## SCO1304 – CoA-binding domain-containing protein, Streptomyces coelicolor

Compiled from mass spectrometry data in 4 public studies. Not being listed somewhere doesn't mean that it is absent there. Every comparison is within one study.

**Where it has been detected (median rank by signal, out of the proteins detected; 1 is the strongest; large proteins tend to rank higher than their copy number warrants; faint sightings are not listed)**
- cultured cells	rank 670 of 1900 (4 studies, 400 to 810)

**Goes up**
- strain 2H1A vs wild type [Streptomyces coelicolor colonies grown on SFM agar]: 1.7x (n=3)
- strain 2H1I vs wild type [Streptomyces coelicolor colonies grown on SFM agar]: 1.8x (n=3)
- strain 9H1A vs wild type [Streptomyces coelicolor colonies grown on SFM agar]: 1.9x (n=3)